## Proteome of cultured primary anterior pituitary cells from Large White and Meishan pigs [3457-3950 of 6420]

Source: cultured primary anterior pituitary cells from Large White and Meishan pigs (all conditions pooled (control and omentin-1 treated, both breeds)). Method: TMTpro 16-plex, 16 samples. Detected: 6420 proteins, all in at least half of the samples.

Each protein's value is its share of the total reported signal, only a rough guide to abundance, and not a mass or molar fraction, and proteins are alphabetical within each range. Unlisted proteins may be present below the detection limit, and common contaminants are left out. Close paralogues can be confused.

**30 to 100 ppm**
gene_name	description
A0A287A0X8	Methyltransferase type 11 domain-containing protein
AASDHPPT	L-aminoadipate-semialdehyde dehydrogenase-phosphopantetheinyl transferase
AATF	Apoptosis antagonizing transcription factor
ABHD14B	Putative protein-lysine deacylase ABHD14B
ABI2	Abl interactor 2
ABRAXAS2	Abraxas 2, BRISC complex subunit
ACAP2	Arf-GAP with coiled-coil, ANK repeat and PH domain-containing protein
ACP6	acid phosphatase
ACTR10	Actin-related protein 10
ADGRL3	Adhesion G protein-coupled receptor L3
ADPRS	ADP-ribosylserine hydrolase
ADSL	Adenylosuccinate lyase
AKAP8	A-kinase anchoring protein 8
ALDH1A3	Aldehyde dehydrogenase 1 family member A3
ALG10	Dol-P-Glc:Glc(2)Man(9)GlcNAc(2)-PP-Dol alpha-1,2-glucosyltransferase
ALYREF	Aly/REF export factor
AMPD2	AMP deaminase
AP3S1	Adaptor related protein complex 3 subunit sigma 1
APLP1	Amyloid beta like protein 1
ARAP1	ArfGAP with RhoGAP domain, ankyrin repeat and PH domain 1
ARHGAP12	Rho GTPase activating protein 12
ARHGAP18	Rho GTPase activating protein 18
ARHGEF5	Rho guanine nucleotide exchange factor 5
ARL6	ADP-ribosylation factor-like protein 6
ARMC1	Armadillo repeat-containing protein 1
ARMC10	Armadillo repeat containing 10
ARMC6	Armadillo repeat containing 6
ARMC8	Armadillo repeat-containing protein 8
ARMCX3	Armadillo repeat containing X-linked 3
ARRDC1	Arrestin domain containing 1
ARSA	Arylsulfatase A
ARSL	Arylsulfatase L
ATAD1	Outer mitochondrial transmembrane helix translocase
ATE1	Arginyl-tRNA--protein transferase 1
ATF6	Activating transcription factor 6
ATOX1	Copper transport protein ATOX1
ATP13A2	ATPase cation transporting 13A2
ATXN10	Ataxin-10
AVEN	Apoptosis and caspase activation inhibitor
BCAP29	B-cell receptor-associated protein
BDH2	Dehydrogenase/reductase SDR family member 6
BLOC1S1	Biogenesis of lysosome-related organelles complex 1 subunit 1
BOP1	Ribosome biogenesis protein BOP1
BTAF1	B-TFIID TATA-box binding protein associated factor 1
C12H17orf80	Chromosome 12 C17orf80 homolog
C1H9orf78	Chromosome 1 C9orf78 homolog
C3	Complement C3
CAPS	Calcyphosin isoform a
CASP7	Caspase 7
CBL	E3 ubiquitin-protein ligase CBL
CBR4	3-ketoacyl-[acyl-carrier-protein] reductase beta subunit
CBX1	Chromobox 1
CCDC12	Coiled-coil domain containing 12
CCDC50	Coiled-coil domain containing 50
CCDC62	Coiled-coil domain containing 62
CD55	Sushi domain-containing protein
CDC42BPG	non-specific serine/threonine protein kinase
CDH13	Cadherin-13
CDIPT	CDP-diacylglycerol--inositol 3-phosphatidyltransferase
CDK12	Cyclin-dependent kinase 12
CDK2	Cyclin-dependent kinase 2
CERS5	Ceramide synthase 5
CFAP20	Cilia- and flagella-associated protein 20
CHCHD2	Coiled-coil-helix-coiled-coil-helix domain containing 2
CHKB	ethanolamine kinase
CHMP4C	Charged multivesicular body protein 4C
CHMP7	Charged multivesicular body protein 7
CLASP2	Cytoplasmic linker associated protein 2
CLDN1	Claudin
CLDN4	Claudin
CLSTN1	Calsyntenin 1
CMTM6	CKLF like MARVEL transmembrane domain containing 6
COA7	Cytochrome c oxidase assembly factor 7
COL14A1	Collagen alpha-1(XIV) chain
COL4A1	Collagen type IV alpha 1 chain
COMMD1	COMM domain-containing protein 1
COPZ1	Coatomer subunit zeta
COX18	Cytochrome c oxidase assembly factor COX18
CPSF3	Cleavage and polyadenylation specific factor 3
CRIM1	Cysteine rich transmembrane BMP regulator 1
CRYL1	Lambda-crystallin homolog
CRYZL1	Crystallin zeta-like 1
CTRC	Chymotrypsin-C
CWF19L1	CWF19-like protein 1
DAB2IP	DAB2 interacting protein
DAZAP1	DAZ associated protein 1
DCN	Decorin
DDX47	ATP-dependent RNA helicase
DDX52	RNA helicase
DECR2	Peroxisomal 2,4-dienoyl-CoA reductase [(3E)-enoyl-CoA-producing]
DENND4C	DENN domain containing 4C
DGKA	Diacylglycerol kinase alpha
DHTKD1	2-oxoadipate dehydrogenase complex component E1
DHX29	ATP-dependent RNA helicase DHX29
DIPK1A	Divergent protein kinase domain 1A
DIS3L2	DIS3-like exonuclease 2
DLGAP5	DLG associated protein 5
DMAC2	Distal membrane arm assembly component 2
DNAJC15	DnaJ heat shock protein family (Hsp40) member C15
DNAJC30	DnaJ heat shock protein family (Hsp40) member C30
DPH5	diphthine methyl ester synthase
DUSP3	Dual specificity protein phosphatase
DYNLL2	Dynein light chain
EBP	cholestenol Delta-isomerase
EDIL3	EGF like repeats and discoidin domains 3
EIF2D	Eukaryotic translation initiation factor 2D
EIF6	Eukaryotic translation initiation factor 6
EMC6	ER membrane protein complex subunit 6
ENOPH1	Enolase-phosphatase E1
ENPP4	bis(5-adenosyl)-triphosphatase
ENPP5	Ectonucleotide pyrophosphatase/phosphodiesterase family member 5
ENTPD1	Ectonucleoside triphosphate diphosphohydrolase 1
ENTPD4	Ectonucleoside triphosphate diphosphohydrolase 4
ENTPD5	nucleoside diphosphate phosphatase
EP300	histone acetyltransferase
EPB41L4B	Erythrocyte membrane protein band 4.1 like 4B
EPX	Eosinophil peroxidase
ERG28	Ergosterol biosynthesis 28 homolog
ERI1	Exoribonuclease 1
ESF1	ESF1 nucleolar pre-rRNA processing protein homolog
ETHE1	ETHE1 persulfide dioxygenase
EXOSC10	Exosome component 10
EXT1	Exostosin glycosyltransferase 1
F1S2M2	SEA domain-containing protein
FAM114A1	Family with sequence similarity 114 member A1
FAM136A	Protein FAM136A
FAM20C	Extracellular serine/threonine protein kinase FAM20C isoform X1
FAM3A	FAM3 metabolism regulating signaling molecule A
FAM91A1	Family with sequence similarity 91 member A1
FAR2	Fatty acyl-CoA reductase
FGF2	Fibroblast growth factor
FHIP1A	FHF complex subunit HOOK interacting protein 1A
FIP1L1	Pre-mRNA 3-end-processing factor FIP1
FKRP	Ribitol-5-phosphate transferase
FLAD1	FAD synthase
FXYD6	FXYD domain-containing ion transport regulator
GALC	Galactocerebrosidase
GALNT18	Polypeptide N-acetylgalactosaminyltransferase
GALNT6	Polypeptide N-acetylgalactosaminyltransferase
GATAD2A	GATA zinc finger domain containing 2A
GBA2	Non-lysosomal glucosylceramidase
GCC1	GRIP and coiled-coil domain containing 1
GEMIN4	Gem nuclear organelle associated protein 4
GGA3	Golgi associated, gamma adaptin ear containing, ARF binding protein 3
GJB3	Gap junction protein
GLA	Alpha-galactosidase
GLUL	Glutamine synthetase
GNE	Glucosamine (UDP-N-acetyl)-2-epimerase/N-acetylmannosamine kinase
GNG10	Guanine nucleotide-binding protein subunit gamma
GNG5	Guanine nucleotide-binding protein subunit gamma
GNPDA2	Glucosamine-6-phosphate isomerase
GOLPH3L	Golgi phosphoprotein 3 like
GPAM	Glycerol-3-phosphate acyltransferase 1, mitochondrial
GPAT3	Glycerol-3-phosphate acyltransferase 3
GPR107	G protein-coupled receptor 107
GPX3	glutathione peroxidase
GRAMD1B	GRAM domain containing 1B
GRHPR	Glyoxylate and hydroxypyruvate reductase
GRK2	G protein-coupled receptor kinase
GSDMA	Gasdermin A
GSTA4	glutathione transferase
GUCY1B1	Guanylate cyclase soluble subunit beta-1
GUF1	GTP binding elongation factor GUF1
GULP1	GULP PTB domain containing engulfment adaptor 1
GXYLT1	Glucoside xylosyltransferase 1
HACL1	2-hydroxyacyl-CoA lyase 1
HAGH	Hydroxyacylglutathione hydrolase, mitochondrial
HAUS1	HAUS augmin-like complex subunit 1
HAUS6	HAUS augmin like complex subunit 6
HEATR5B	HEAT repeat containing 5B
HHIPL1	SRCR domain-containing protein
HIF1AN	Hypoxia inducible factor 1 subunit alpha inhibitor
HIRIP3	HIRA interacting protein 3
HMBS	hydroxymethylbilane synthase
HMGB3	HMG box domain-containing protein
HMGN3	High mobility group nucleosome-binding domain-containing protein 3
HSD17B8	Hydroxysteroid 17-beta dehydrogenase 8
ICAM1	Intercellular adhesion molecule 1
IFNGR1	Interferon gamma receptor 1
IGSF8	Immunoglobulin superfamily member 8
IKBKG	NF-kappa-B essential modulator
ILDR2	Immunoglobulin like domain containing receptor 2
IMP4	IMP U3 small nucleolar ribonucleoprotein 4
INHCA	Inhibitor of carbonic anhydrase
INPP1	Inositol polyphosphate 1-phosphatase isoform X1
INPPL1	Phosphatidylinositol 3,4,5-trisphosphate 5-phosphatase 2
INTS1	Integrator complex subunit 1
IRF2BP2	Interferon regulatory factor 2 binding protein 2
ITPRIP	Inositol 1,4,5-trisphosphate receptor-interacting protein
JMJD6	Bifunctional arginine demethylase and lysyl-hydroxylase JMJD6
KDM3B	Lysine-specific demethylase
KEAP1	Kelch-like ECH-associated protein 1
KIAA0100	KIAA0100
KIF1C	Kinesin family member 1C
KIF20A	Kinesin-like protein
KIF21A	Kinesin family member 21A
KIF3A	Kinesin-like protein
KYAT1	Kynurenine aminotransferase 1
LA-DRB-d	HLA class II histocompatibility antigen, DRB1-4 beta chain isoform X2
LAPTM4A	Lysosomal-associated transmembrane protein 4A
LARP4	La ribonucleoprotein 4
LCP1	Lymphocyte cytosolic protein 1
LETMD1	LETM1 domain containing 1
LGALS8	Galectin
LIMD1	LIM domain-containing protein 1
LIPA	Lipase
LIPG	Lipase G, endothelial type
LOC100156325	Serpin domain-containing protein
LOC100517166	Transmembrane protein 14C
LOC100524609	GOLD domain-containing protein
LOC100624226	Tumor necrosis factor receptor superfamily member 10A
LOC102159510	Dehydrogenase/reductase SDR family member on chromosome X
LOC110261637	Serpin domain-containing protein
LRP12	LDL receptor related protein 12
LRRC57	Leucine rich repeat containing 57
LSG1	Large subunit GTPase 1 homolog
LSM12	LSM12 homolog
LSM14A	LSm14A
LSM4	U6 snRNA-associated Sm-like protein LSm4
LSM8	U6 snRNA-associated Sm-like protein LSm8
LYPLA1	Acyl-protein thioesterase 1
MAD2L1	Mitotic arrest deficient 2 like 1
MAGI1	Membrane associated guanylate kinase, WW and PDZ domain containing 1
MALSU1	Mitochondrial assembly of ribosomal large subunit 1
MAN1A1	Mannosyl-oligosaccharide 1,2-alpha-mannosidase IA
MANEA	Glycoprotein endo-alpha-1,2-mannosidase
MBOAT2	Membrane bound O-acyltransferase domain containing 2
METTL17	Methyltransferase like 17
MFN1	Mitochondrial mitofusin 1
MFN2	Mitofusin 2
MGAM	Maltase-glucoamylase
MGRN1	E3 ubiquitin-protein ligase
MGST2	Microsomal glutathione S-transferase 2
MMAB	Metabolism of cobalamin associated B
MRM3	Mitochondrial rRNA methyltransferase 3
MRPL57	Mitochondrial ribosomal protein L57
MRPS18C	28S ribosomal protein S18c, mitochondrial isoform 1
MRPS33	Small ribosomal subunit protein mS33
MTG2	Mitochondrial ribosome associated GTPase 2
MTHFD2L	methenyltetrahydrofolate cyclohydrolase
MTMR6	phosphatidylinositol-3-phosphatase
MTRES1	Mitochondrial transcription rescue factor 1
MVD	Diphosphomevalonate decarboxylase
MYORG	Myogenesis regulating glycosidase (putative)
NAPEPLD	N-acyl-phosphatidylethanolamine-hydrolyzing phospholipase D
NARS2	asparagine--tRNA ligase
NBAS	NBAS subunit of NRZ tethering complex
NCBP2	Nuclear cap-binding protein subunit 2
NCKIPSD	NCK interacting protein with SH3 domain
NCOR2	Nuclear receptor corepressor 2
NDUFAF2	NADH:ubiquinone oxidoreductase complex assembly factor 2
NDUFAF5	Arginine-hydroxylase NDUFAF5, mitochondrial
NEDD8	Ubiquitin-like protein NEDD8
NEDD9	Enhancer of filamentation 1 isoform 3
NEFM	Neurofilament medium polypeptide
NELFE	Negative elongation factor E
NEMP1	Nuclear envelope integral membrane protein 1
NEU1	Sialidase-1
NFAT5	Nuclear factor of activated T cells 5
NFIB	Nuclear factor 1
NFKBIE	NFKB inhibitor epsilon
NHERF2	Na(+)/H(+) exchange regulatory cofactor NHE-RF
NIPAL1	Magnesium transporter NIPA3
NIT1	Deaminated glutathione amidase isoform X2
NME6	Nucleoside diphosphate kinase
NOB1	RNA-binding protein NOB1
NOL6	Nucleolar protein 6
NPC2	NPC intracellular cholesterol transporter 2
NPR3	Natriuretic peptide receptor 3
NRCAM	Neuronal cell adhesion molecule
NT5C	5, 3-nucleotidase, cytosolic
NTN4	Netrin 4
NUDCD1	NudC domain-containing protein 1
NUDT2	Bis(5'-nucleosyl)-tetraphosphatase [asymmetrical]
NUDT9	Nudix hydrolase 9
OAS2	2-5 oligoadenylate synthase
OCRL	phosphoinositide 5-phosphatase
ORMDL1	ORM1-like protein
OSTC	Oligosaccharyltransferase complex subunit
OTUD4	ubiquitinyl hydrolase 1
OTULIN	OTU deubiquitinase with linear linkage specificity
OXNAD1	Oxidoreductase NAD-binding domain-containing protein 1
OXR1	Oxidation resistance protein 1
P2RX4	P2X purinoceptor
PARVB	Parvin beta
PCDH7	Protocadherin 7
PCYOX1L	Prenylcysteine oxidase 1 like
PDCD11	Programmed cell death 11
PDE5A	Phosphodiesterase
PDE6D	Retinal rod rhodopsin-sensitive cGMP 3,5-cyclic phosphodiesterase subunit delta
PDF	Peptide deformylase
PDGFB	Platelet-derived growth factor subunit B
PEX16	Peroxisomal membrane protein PEX16
PFKFB2	6-phosphofructo-2-kinase/fructose-2,6-bisphosphatase 2
PFN2	Profilin
PHAX	Phosphorylated adapter RNA export protein
PHKG2	phosphorylase kinase
PIGL	N-acetylglucosaminylphosphatidylinositol deacetylase
PIK3R4	non-specific serine/threonine protein kinase
PITHD1	PITH domain containing 1
PKN2	protein kinase C
PLAUR	Urokinase plasminogen activator surface receptor
PLCH1	Phosphoinositide phospholipase C
PLEKHA4	Pleckstrin homology domain containing A4
PLTP	Phospholipid transfer protein
PML	PML nuclear body scaffold
PMM2	Phosphomannomutase
POLA1	DNA polymerase
POLR2G	DNA-directed RNA polymerase subunit
PPIL1	Peptidyl-prolyl cis-trans isomerase
PPP2R1B	Serine/threonine-protein phosphatase 2A 65 kDa regulatory subunit A beta isoform
PPP4R3A	SMEK homolog 1
PRIM1	DNA primase
PROM2	Prominin 2
PRPF4	Pre-mRNA processing factor 4
PSMG2	Proteasome assembly chaperone 2
PSPH	Phosphoserine phosphatase
PTPN21	Tyrosine-protein phosphatase non-receptor type
PTPRU	protein-tyrosine-phosphatase
PTRH1	peptidyl-tRNA hydrolase
PWP1	PWP1 homolog, endonuclein
PYROXD2	Pyridine nucleotide-disulfide oxidoreductase domain-containing protein 2
QNG1	Queuosine 5-phosphate N-glycosylase/hydrolase
RAB11A	Ras-related protein Rab-11A
RAB23	RAB23, member RAS onco family
RAB27A	Ras-related protein Rab-27A
RAB32	Ras-related protein Rab-32
RAD21	Double-strand-break repair protein rad21 homolog
RALGAPA1	Ral GTPase activating protein catalytic subunit alpha 1
RALGAPB	Ral GTPase activating protein non-catalytic subunit beta
RANBP9	Ran-binding protein 9
RBBP4	Histone-binding protein RBBP4
RBM17	Splicing factor 45
RBM26	RNA binding motif protein 26
RBM28	RNA binding motif protein 28
RBM8A	RNA-binding protein 8A
RCC1L	RCC1 like
RDH14	Retinol dehydrogenase 14
RFT1	Protein RFT1 homolog
RIC8A	Synembryn
RING1	E3 ubiquitin-protein ligase RING1
RIOK1	Serine/threonine-protein kinase RIO1
RNF13	RING-type E3 ubiquitin transferase
RNF149	Ring finger protein 149
RNF20	E3 ubiquitin protein ligase
ROR2	Receptor tyrosine kinase like orphan receptor 2
RPL22	Large ribosomal subunit protein eL22
RPL36A	Large ribosomal subunit protein eL42
RPL7L1	Large ribosomal subunit protein uL30
RPLP1	Large ribosomal subunit protein P1
RPP30	Ribonuclease P/MRP subunit p30
RPS23	Small ribosomal subunit protein uS12
RPS26	Small ribosomal subunit protein eS26
RPS28	Small ribosomal subunit protein eS28
RRAGA	Ras-related GTP-binding protein
RSC1A1	Regulator of solute carriers 1
RUSF1	RUS family member 1
S100A9	Protein S100-A9
SCAF11	SR-related CTD associated factor 11
SCAF8	SR-related CTD associated factor 8
SDAD1	Protein SDA1
SDC2	Syndecan
SDHC	Succinate dehydrogenase cytochrome b560 subunit, mitochondrial
SEC11C	Signal peptidase complex catalytic subunit SEC11
SEC24A	SEC24 homolog A, COPII coat complex component
SEC24B	Protein transport protein Sec24B isoform a
SELENOO	Selenoprotein O
SERPINB8	Serpin B8 isoform a
SETD3	protein-histidine N-methyltransferase
SF3A3	Splicing factor 3a subunit 3
SF3B6	Splicing factor 3B subunit 6
SFXN2	Sidoreflexin
SGPP1	Sphingosine-1-phosphate phosphatase 1
SGSH	N-sulfoglucosamine sulfohydrolase
SH3BP4	SH3 domain binding protein 4
SH3PXD2B	SH3 and PX domains 2B
SIDT2	SID1 transmembrane family member 2
SIPA1L3	Signal induced proliferation associated 1 like 3
SKIC2	Ski2 like RNA helicase
SLC12A6	Solute carrier family 12 member 6
SLC25A17	Solute carrier family 25 member 17
SLC25A40	Mitochondrial glutathione transporter SLC25A40
SLC30A7	Zinc transporter
SLC35B1	Solute carrier family 35 member B1
SLC35E1	Solute carrier family 35 member E1
SLC36A4	Solute carrier family 36 member 4
SLC38A1	Solute carrier family 38 member 1
SLC39A6	Zinc transporter ZIP6
SLC41A3	Solute carrier family 41 member
SLC44A4	Choline transporter-like protein 4
SLC4A1	Anion exchange protein
SMIM12	Small integral membrane protein 12
SMNDC1	Survival of motor neuron-related-splicing factor 30
SMPD2	sphingomyelin phosphodiesterase
SMTN	Smoothelin
SNRPD1	Small nuclear ribonucleoprotein Sm D1
SNU13	Ribonucloprotein
SNX12	Sorting nexin 12
SORBS3	Sorbin and SH3 domain containing 3
SOS1	SOS Ras/Rac guanine nucleotide exchange factor 1
SPAG7	Sperm-associated antigen 7
SPCS3	Signal peptidase complex subunit 3
SPOCK2	SPARC (osteonectin), cwcv and kazal like domains proteoglycan 2
SPPL2A	Signal peptide peptidase like 2A
SPRP	Cornifin
SRBD1	S1 RNA binding domain 1
ST14	ST14 transmembrane serine protease matriptase
ST3GAL4	ST3 beta-galactoside alpha-2,3-sialyltransferase 4
ST6GAL1	beta-galactoside alpha-(2,6)-sialyltransferase
STAT6	Signal transducer and activator of transcription
STK25	non-specific serine/threonine protein kinase
STK36	non-specific serine/threonine protein kinase
STON2	Stonin-2
SUMO2/SUMO4	Small ubiquitin-related modifier 2
TACC1	Transforming acidic coiled-coil-containing protein 1 isoform 10
TAX1BP3	Tax1 binding protein 3
TBC1D23	TBC1 domain family member 23
TBC1D5	TBC1 domain family member 5
TBCB	Cytoskeleton-associated protein 1
TBL1XR1	TBL1X/Y related 1
TEX264	Testis expressed 264, ER-phagy receptor
TGFBR1	TGF-beta receptor type-1
THA1	Threonine aldolase 1
THUMPD3	THUMP domain containing 3
TIMP3	Metalloproteinase inhibitor 3
TM7SF2	Delta(14)-sterol reductase isoform 1
TMBIM1	Transmembrane BAX inhibitor motif containing 1
TMED1	Transmembrane emp24 domain-containing protein 1
TMED3	Transmembrane p24 trafficking protein 3
TMEM120A	Ion channel TACAN
TMEM126B	Transmembrane protein 126B
TMEM147	BOS complex subunit TMEM147
TMEM175	Endosomal/lysosomal proton channel TMEM175
TMEM245	Transmembrane protein 245
TMEM268	V-type proton ATPase subunit G
TMEM30A	Cell cycle control protein
TMEM41B	Transmembrane protein 41B
TMEM63A	CSC1-like protein 1
TMEM87B	Transmembrane protein 87B
TNXB	Tenascin XB
TOM1L1	Target of myb1 like 1 membrane trafficking protein
TOM1L2	TOM1-like protein 2 isoform 3
TPCN2	Two pore segment channel 2
TPD52	Tumor protein D52
TPM2	Tropomyosin beta chain
TRABD	TraB domain containing
TRAPPC4	Trafficking protein particle complex subunit 4
TRAPPC9	Trafficking protein particle complex subunit 9
try	trypsin
TSPAN15	Tetraspanin 15
TTF2	Transcription termination factor 2
TTYH3	Protein tweety homolog
TYRO3	Tyrosine-protein kinase receptor TYRO3
UBA3	NEDD8-activating enzyme E1 catalytic subunit
UBE2H	E2 ubiquitin-conjugating enzyme
UBE2K	Ubiquitin conjugating enzyme E2 K
UBE2Z	Ubiquitin-conjugating enzyme E2 Z
UBE4B	Ubiquitin conjugation factor E4
UBR5	Ubiquitin protein ligase E3 component n-recognin 5
UBTD2	Ubiquitin domain containing 2
UBXN6	UBX domain protein 6
UCKL1	Uridine-cytidine kinase
UFM1	Ubiquitin-fold modifier 1
UPP1	Uridine phosphorylase
UST	Uronyl 2-sulfotransferase
UTP11	U3 small nucleolar RNA-associated protein 11
UTP20	UTP20 small subunit processome component
UTP4	U3 small nucleolar RNA-associated protein 4 homolog isoform 1
VAC14	Protein VAC14 homolog
VAMP4	Vesicle associated membrane protein 4
VASN	Vasorin
VCPIP1	ubiquitinyl hydrolase 1
VEZT	Vezatin
VPS11	Vacuolar protein sorting-associated protein 11 homolog
VPS18	Vacuolar protein sorting-associated protein 18 homolog
VPS39	VPS39 subunit of HOPS complex
VPS53	Vacuolar protein sorting-associated protein 53 homolog
VSIG10	V-set and immunoglobulin domain containing 10
WASL	Neural Wiskott-Aldrich syndrome protein
WDFY3	WD repeat and FYVE domain containing 3
WDR18	WD repeat-containing protein 18
WDR26	WD repeat-containing protein 26
WDR46	WD repeat domain 46
WDR7	WD repeat domain 7
WDR77	Methylosome protein WDR77
WDR91	WD repeat-containing protein 91
WIPF2	WAS/WASL-interacting protein family member 2
WNT5B	Protein Wnt
WWTR1	WW domain containing transcription regulator 1
YTHDF2	YTH domain-containing family protein
ZC3H14	Zinc finger CCCH domain-containing protein 14
ZC3H4	Zinc finger CCCH-type containing 4
ZNF207	Zinc finger protein 207
ZNF326	DBIRD complex subunit ZNF326